== Aggrecan core protein (Acan), Rattus norvegicus ==

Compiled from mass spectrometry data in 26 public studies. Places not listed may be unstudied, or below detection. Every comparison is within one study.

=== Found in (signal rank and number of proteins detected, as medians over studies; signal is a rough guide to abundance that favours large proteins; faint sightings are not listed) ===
• RCS cells  no. 13 of 3400 (1 study)
• tendon  no. 26 of 220 (1 study)
• cochlea  no. 490 of 2000 (1 study)
• urine  no. 480 of 1900 (1 study)
• spinal dorsal horn  no. 530 of 1700 (1 study)
• frontal cortex  no. 1300 of 5800 (2 studies, 1000 to 1600)
• spinal cord  no. 1400 of 5500 (4 studies, 220 to 1700)
• brain  no. 1300 of 3500 (5 studies, 840 to 2500)
• hippocampus  no. 2000 of 5600 (5 studies, 1800 to 2700)
• nucleus accumbens  no. 2000 of 5900 (2 studies, 1600 to 2400)
• trigeminal ganglion  no. 2500 of 4800 (1 study)
• lateral septum  no. 2400 of 3800 (1 study)
• neocortex  no. 2300 of 3300 (1 study)
• bone marrow mesenchymal stromal cells  no. 3700 of 7300 (1 study)
• cerebral cortex  no. 2700 of 3900 (1 study)
• medial prefrontal cortex  no. 3100 of 4500 (1 study)

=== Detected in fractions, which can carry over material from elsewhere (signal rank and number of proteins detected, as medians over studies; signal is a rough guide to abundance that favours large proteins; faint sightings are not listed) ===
• C6 cells, culture medium  no. 150 of 630 (1 study)

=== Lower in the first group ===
• hippocampus of 8.5-month-old male rats | NHE6 knockout vs wild type | 1.5× (n=7)